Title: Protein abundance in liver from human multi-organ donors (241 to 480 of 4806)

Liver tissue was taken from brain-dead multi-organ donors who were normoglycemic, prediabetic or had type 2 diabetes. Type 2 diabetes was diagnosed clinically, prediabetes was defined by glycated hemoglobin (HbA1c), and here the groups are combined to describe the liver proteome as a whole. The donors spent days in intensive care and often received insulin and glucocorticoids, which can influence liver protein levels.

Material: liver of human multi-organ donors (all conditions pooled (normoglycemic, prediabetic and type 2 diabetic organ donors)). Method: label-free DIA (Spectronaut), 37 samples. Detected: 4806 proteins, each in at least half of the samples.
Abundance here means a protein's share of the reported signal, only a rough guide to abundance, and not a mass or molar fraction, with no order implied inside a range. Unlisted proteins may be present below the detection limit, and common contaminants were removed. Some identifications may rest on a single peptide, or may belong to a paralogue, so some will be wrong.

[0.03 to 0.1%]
  Uncharacterized protein (A0A096LPI6)
  Bile salt export pump (ABCB11) [O95342]
  Putative protein-lysine deacylase ABHD14B (ABHD14B) [Q96IU4]
  Medium-chain specific acyl-CoA dehydrogenase, mitochondrial (ACADM) [P11310]
  Very long-chain specific acyl-CoA dehydrogenase, mitochondrial (ACADVL) [P49748]
  Acetyl-CoA acetyltransferase, cytosolic (ACAT2) [Q9BWD1]
  Cytoplasmic aconitate hydratase (ACO1) [P21399]
  Aconitate hydratase, mitochondrial (ACO2) [Q99798]
  Acyl-coenzyme A thioesterase 13 (ACOT13) [Q9NPJ3]
  Acyl-coenzyme A thioesterase 2, mitochondrial (ACOT2) [P49753]
  Actin, alpha skeletal muscle (ACTA1) [P68133]
  Alpha-actinin-1 (ACTN1) [P12814]
  Alcohol dehydrogenase class-3 (ADH5) [P11766]
  Glycogen debranching enzyme (AGL) [P35573]
  Apoptosis-inducing factor 1, mitochondrial (AIFM1) [O95831]
  GTP:AMP phosphotransferase AK3, mitochondrial (AK3) [Q9UIJ7]
  Adenylate kinase 4, mitochondrial (AK4) [P27144]
  Aldehyde dehydrogenase X, mitochondrial (ALDH1B1) [P30837]
  Aldehyde dehydrogenase family 3 member A2 (ALDH3A2) [P51648]
  Succinate-semialdehyde dehydrogenase, mitochondrial (ALDH5A1) [P51649]
  2-aminomuconic semialdehyde dehydrogenase (ALDH8A1) [Q9H2A2]
  4-trimethylaminobutyraldehyde dehydrogenase (ALDH9A1) [P49189]
  UDP-N-acetylglucosamine transferase subunit ALG13 (ALG13) [Q9NP73]
  Annexin A2 (ANXA2) [P07355]
  Amine oxidase [copper-containing] 3 (AOC3) [Q16853]
  Adipocyte plasma membrane-associated protein (APMAP) [Q9HDC9]
  Adenine phosphoribosyltransferase (APRT) [P07741]
  ADP-ribosylation factor 3 (ARF3/ARF1) [P61204]
  ATP synthase F(1) complex subunit gamma, mitochondrial (ATP5F1C) [P36542]
  ATP synthase F(0) complex subunit f, mitochondrial (ATP5MF) [P56134]
  ATP synthase F(0) complex subunit g, mitochondrial (ATP5MG) [O75964]
  ATP synthase F(0) complex subunit k, mitochondrial (ATP5MK) [Q96IX5]
  ATP synthase peripheral stalk subunit d, mitochondrial (ATP5PD) [O75947]
  ATP synthase peripheral stalk subunit OSCP, mitochondrial (ATP5PO) [P48047]
  Bile acid-CoA:amino acid N-acyltransferase (BAAT) [Q14032]
  Ester hydrolase C11orf54 (C11orf54) [Q9H0W9]
  F-actin-capping protein subunit beta (CAPZB) [P47756]
  Cocaine esterase (CES2) [O00748]
  CAP-Gly domain-containing linker protein 2 (CLIP2) [Q9UDT6]
  UMP-CMP kinase (CMPK1) [P30085]
  Collagen alpha-2(I) chain (COL1A2) [P08123]
  Collagen alpha-2(VI) chain (COL6A2) [P12110]
  Collagen alpha-3(VI) chain (COL6A3) [P12111]
  Cytochrome c oxidase subunit 4 isoform 1, mitochondrial (COX4I1) [P13073]
  Cytochrome c oxidase subunit 5B, mitochondrial (COX5B) [P10606]
  Cytochrome c oxidase subunit 7A2, mitochondrial (COX7A2) [P14406]
  Cytochrome c oxidase subunit 7C, mitochondrial (COX7C) [P15954]
  Cytochrome c oxidase subunit 8A, mitochondrial (COX8A) [P10176]
  Ceruloplasmin (CP) [P00450]
  C-reactive protein (CRP) [P02741]
  Lambda-crystallin homolog (CRYL1) [Q9Y2S2]
  Quinone oxidoreductase (CRYZ) [Q08257]
  Cystatin-B (CSTB) [P04080]
  Cathepsin Z (CTSZ) [Q9UBR2]
  NADH-cytochrome b5 reductase 3 (CYB5R3) [P00387]
  Sterol 26-hydroxylase, mitochondrial (CYP27A1) [Q02318]
  Cytochrome P450 3A4 (CYP3A4) [P08684]
  Cytochrome P450 4A11 (CYP4A11) [Q02928]
  Cytochrome P450 4F2 (CYP4F2) [P78329]
  Dolichyl-diphosphooligosaccharide--protein glycosyltransferase subunit DAD1 (DAD1) [P61803]
  Decorin (DCN) [P07585]
  Dolichyl-diphosphooligosaccharide--protein glycosyltransferase 48 kDa subunit (DDOST) [P39656]
  Dihydrolipoyl dehydrogenase, mitochondrial (DLD) [P09622]
  Dihydropyrimidinase (DPYS) [Q14117]
  Dihydropyrimidinase-related protein 3 (DPYSL3) [Q14195]
  Enoyl-CoA delta isomerase 1, mitochondrial (ECI1) [P42126]
  Enoyl-CoA delta isomerase 2 (ECI2) [O75521]
  Elongation factor 1-alpha 2 (EEF1A2) [Q05639]
  Elongation factor 1-delta (EEF1D) [P29692]
  Beta-enolase (ENO3) [P13929]
  Bifunctional epoxide hydrolase 2 (EPHX2) [P34913]
  S-formylglutathione hydrolase (ESD) [P10768]
  Electron transfer flavoprotein-ubiquinone oxidoreductase, mitochondrial (ETFDH) [Q16134]
  Fumarylacetoacetase (FAH) [P16930]
  Fatty acid synthase (FASN) [P49327]
  Fibrinogen alpha chain (FGA) [P02671]
  Filamin-A (FLNA) [P21333]
  Filamin-B (FLNB) [O75369]
  Flavin-containing monooxygenase 5 (FMO5) [P49326]
  Galactokinase (GALK1) [P51570]
  Rab GDP dissociation inhibitor beta (GDI2) [P50395]
  Glycine dehydrogenase (decarboxylating), mitochondrial (GLDC) [P23378]
  Lactoylglutathione lyase (GLO1) [Q04760]
  Guanine nucleotide-binding protein G(I)/G(S)/G(T) subunit beta-2 (GNB2) [P62879]
  Glycine N-methyltransferase (GNMT) [Q14749]
  Aspartate aminotransferase, cytoplasmic (GOT1) [P17174]
  Glucose-6-phosphate isomerase (GPI) [P06744]
  GDH/6PGL endoplasmic bifunctional protein (H6PD) [O95479]
  3-hydroxyanthranilate 3,4-dioxygenase (HAAO) [P46952]
  Hydroxyacylglutathione hydrolase, mitochondrial (HAGH) [Q16775]
  2-Hydroxyacid oxidase 1 (HAO1) [Q9UJM8]
  Homogentisate 1,2-dioxygenase (HGD) [Q93099]
  3-hydroxyisobutyrate dehydrogenase, mitochondrial (HIBADH) [P31937]
  High mobility group protein B1 (HMGB1) [P09429]
  Heterogeneous nuclear ribonucleoprotein A0 (HNRNPA0) [Q13151]
  Heterogeneous nuclear ribonucleoprotein A1 (HNRNPA1) [P09651]
  Heterogeneous nuclear ribonucleoproteins A2/B1 (HNRNPA2B1) [P22626]
  Heterogeneous nuclear ribonucleoprotein H (HNRNPH1) [P31943]
  Heterogeneous nuclear ribonucleoprotein K (HNRNPK) [P61978]
  Heterogeneous nuclear ribonucleoprotein U (HNRNPU) [Q00839]
  3-hydroxyacyl-CoA dehydrogenase type-2 (HSD17B10) [Q99714]
  17-beta-hydroxysteroid dehydrogenase 13 (HSD17B13) [Q7Z5P4]
  Stress-70 protein, mitochondrial (HSPA9) [P38646]
  Hypoxia up-regulated protein 1 (HYOU1) [Q9Y4L1]
  Integrator complex subunit 3 (INTS3) [Q68E01]
  Ras GTPase-activating-like protein IQGAP2 (IQGAP2) [Q13576]
  Ketohexokinase (KHK) [P50053]
  Keratin, type I cytoskeletal 19 (KRT19) [P08727]
  LIM and SH3 domain protein 1 (LASP1) [Q14847]
  Plastin-2 (LCP1) [P13796]
  Vesicular integral-membrane protein VIP36 (LMAN2) [Q12907]
  Amine oxidase [flavin-containing] A (MAOA) [P21397]
  Malate dehydrogenase, cytoplasmic (MDH1) [P40925]
  Glutathione S-transferase 3, mitochondrial (MGST3) [O14880]
  Mitochondrial pyruvate carrier 1 (MPC1) [Q9Y5U8]
  Myeloperoxidase (MPO) [P05164]
  Moesin (MSN) [P26038]
  Cytochrome c oxidase subunit 2 (MT-CO2) [P00403]
  Mitochondrial carrier homolog 2 (MTCH2) [Q9Y6C9]
  Microsomal triglyceride transfer protein large subunit (MTTP) [P55157]
  Myosin light chain 1/3, skeletal muscle isoform (MYL1) [P05976]
  Myosin regulatory light chain 12B (MYL12B/MYL12A) [O14950]
  NAC-alpha domain-containing protein 1 (NACAD) [O15069]
  Nicotinamide phosphoribosyltransferase (NAMPT) [P43490]
  Cytochrome c oxidase subunit NDUFA4 (NDUFA4) [O00483]
  Protein NipSnap homolog 1 (NIPSNAP1) [Q9BPW8]
  Omega-amidase NIT2 (NIT2) [Q9NQR4]
  Nucleoside diphosphate kinase A (NME1) [P15531]
  Nucleophosmin (NPM1) [P06748]
  COUP transcription factor 1 (NR2F1) [P10589]
  Alpha-1-acid glycoprotein 2 (ORM2) [P19652]
  Polyadenylate-binding protein 1 (PABPC1) [P11940]
  Phenazine biosynthesis-like domain-containing protein (PBLD) [P30039]
  Poly(rC)-binding protein 1 (PCBP1) [Q15365]
  Propionyl-CoA carboxylase beta chain, mitochondrial (PCCB) [P05166]
  Protein disulfide-isomerase A6 (PDIA6) [Q15084]
  Profilin-1 (PFN1) [P07737]
  Phosphoglycerate mutase 1 (PGAM1) [P18669]
  Phosphoglycerate kinase 2 (PGK2) [P07205]
  Membrane-associated progesterone receptor component 2 (PGRMC2) [O15173]
  Prohibitin-2 (PHB2) [Q99623]
  D-3-phosphoglycerate dehydrogenase (PHGDH) [O43175]
  Pyruvate kinase PKLR (PKLR) [P30613]
  Plastin-3 (PLS3) [P13797]
  Pyridoxine-5'-phosphate oxidase (PNPO) [Q9NVS9]
  NADPH--cytochrome P450 reductase (POR) [P16435]
  POTE ankyrin domain family member J (POTEJ) [P0CG39]
  Peptidyl-prolyl cis-trans isomerase A (PPIA) [P62937]
  Prosaposin (PSAP) [P07602]
  Phosphoserine aminotransferase (PSAT1) [Q9Y617]
  Proteasome activator complex subunit 1 (PSME1) [Q06323]
  Parathymosin (PTMS) [P20962]
  Isoform of P47897, Glutamine--tRNA ligase (QARS) [A0A1B0GVU9]
  Dihydropteridine reductase (QDPR) [P09417]
  Nicotinate-nucleotide pyrophosphorylase [carboxylating] (QPRT) [Q15274]
  Ras-related protein Rab-1A (RAB1A) [P62820]
  Ras-related protein Rab-7a (RAB7A) [P51149]
  RNA-binding protein 10 (RBM10) [P98175]
  Retinol dehydrogenase 16 (RDH16) [O75452]
  Radixin (RDX) [P35241]
  Receptor expression-enhancing protein 6 (REEP6) [Q96HR9]
  Ribonuclease H2 subunit A (RNASEH2A) [O75792]
  Large ribosomal subunit protein uL1 (RPL10A) [P62906]
  Large ribosomal subunit protein uL11 (RPL12) [P30050]
  Large ribosomal subunit protein eL13 (RPL13) [P26373]
  Large ribosomal subunit protein eL14 (RPL14) [P50914]
  Large ribosomal subunit protein eL15 (RPL15) [P61313]
  Large ribosomal subunit protein eL19 (RPL19) [P84098]
  Large ribosomal subunit protein eL22 (RPL22) [P35268]
  Large ribosomal subunit protein uL24 (RPL26) [P61254]
  Large ribosomal subunit protein uL15 (RPL27A) [P46776]
  Large ribosomal subunit protein eL31 (RPL31) [P62899]
  Large ribosomal subunit protein eL34 (RPL34) [P49207]
  Large ribosomal subunit protein uL4 (RPL4) [P36578]
  Large ribosomal subunit protein uL18 (RPL5) [P46777]
  Large ribosomal subunit protein eL6 (RPL6) [Q02878]
  Large ribosomal subunit protein uL30 (RPL7) [P18124]
  Large ribosomal subunit protein eL8 (RPL7A) [P62424]
  Large ribosomal subunit protein uL6 (RPL9) [P32969]
  Large ribosomal subunit protein uL10 (RPLP0) [P05388]
  Dolichyl-diphosphooligosaccharide--protein glycosyltransferase subunit 1 (RPN1) [P04843]
  Small ribosomal subunit protein eS10 (RPS10) [P46783]
  Small ribosomal subunit protein eS12 (RPS12) [P25398]
  Small ribosomal subunit protein uS15 (RPS13) [P62277]
  Small ribosomal subunit protein uS9 (RPS16) [P62249]
  Small ribosomal subunit protein uS13 (RPS18) [P62269]
  Small ribosomal subunit protein eS19 (RPS19) [P39019]
  Small ribosomal subunit protein eS21 (RPS21) [P63220]
  Small ribosomal subunit protein eS25 (RPS25) [P62851]
  Small ribosomal subunit protein eS26 (RPS26/RPS26P11) [P62854]
  Small ribosomal subunit protein eS28 (RPS28) [P62857]
  Small ribosomal subunit protein uS3 (RPS3) [P23396]
  Small ribosomal subunit protein eS1 (RPS3A) [P61247]
  Small ribosomal subunit protein eS4, X isoform (RPS4X) [P62701]
  Small ribosomal subunit protein eS4, Y isoform 1 (RPS4Y1) [P22090]
  Small ribosomal subunit protein uS7 (RPS5) [P46782]
  Small ribosomal subunit protein uS4 (RPS9) [P46781]
  Reticulon-4 (RTN4) [Q9NQC3]
  Protein S100-A11 (S100A11) [P31949]
  Serum amyloid A-2 protein (SAA2) [P0DJI9]
  Succinate dehydrogenase [ubiquinone] iron-sulfur subunit, mitochondrial (SDHB) [P21912]
  Alpha-1-antichymotrypsin (SERPINA3) [P01011]
  Probable helicase senataxin (SETX) [Q7Z333]
  Sideroflexin-1 (SFXN1) [Q9H9B4]
  Electrogenic aspartate/glutamate antiporter SLC25A12, mitochondrial (SLC25A12) [O75746]
  Mitochondrial carnitine/acylcarnitine carrier protein (SLC25A20) [O43772]
  Solute carrier family 25 member 3 (SLC25A3) [Q00325]
  ADP/ATP translocase 2 (SLC25A5) [P05141]
  ADP/ATP translocase 3 (SLC25A6) [P12236]
  SPRY domain-containing protein 4 (SPRYD4) [Q8WW59]
  Spectrin alpha chain, non-erythrocytic 1 (SPTAN1) [Q13813]
  Starch-binding domain-containing protein 1 (STBD1) [O95210]
  Stomatin (STOM) [P27105]
  Succinate--CoA ligase [ADP/GDP-forming] subunit alpha, mitochondrial (SUCLG1) [P53597]
  Succinate--CoA ligase [GDP-forming] subunit beta, mitochondrial (SUCLG2) [Q96I99]
  Sulfite oxidase, mitochondrial (SUOX) [P51687]
  Symplekin (SYMPK) [Q92797]
  Transaldolase (TALDO1) [P37837]
  Protein-glutamine gamma-glutamyltransferase 2 (TGM2) [P21980]
  Transketolase (TKT) [P29401]
  Transmembrane protein 205 (TMEM205) [Q6UW68]
  Mechanosensitive cation channel TMEM63A (TMEM63A) [O94886]
  Thymosin beta-4 (TMSB4X) [P62328]
  Tripeptidyl-peptidase 1 (TPP1) [O14773]
  Translationally-controlled tumor protein (TPT1) [P13693]
  E3 ubiquitin-protein ligase TRIM23 (TRIM23) [P36406]
  Tubulin beta chain (TUBB) [P07437]
  Gamma-taxilin (TXLNG) [Q9NUQ3]
  Thioredoxin (TXN) [P10599]
  Thioredoxin domain-containing protein 5 (TXNDC5) [Q8NBS9]
  UDP-glucuronosyltransferase 2B15 (UGT2B15) [P54855]
  UDP-glucuronosyltransferase 2B7 (UGT2B7) [P16662]
  Beta-ureidopropionase (UPB1) [Q9UBR1]
  Cytochrome b-c1 complex subunit 1, mitochondrial (UQCRC1) [P31930]
  Cytochrome b-c1 complex subunit Rieske, mitochondrial (UQCRFS1) [P47985]
  Transitional endoplasmic reticulum ATPase (VCP) [P55072]
  Pantetheinase (VNN1) [O95497]
  Vitronectin (VTN) [P04004]
  14-3-3 protein beta/alpha (YWHAB) [P31946]
  Zinc finger MIZ domain-containing protein 1 (ZMIZ1) [Q9ULJ6]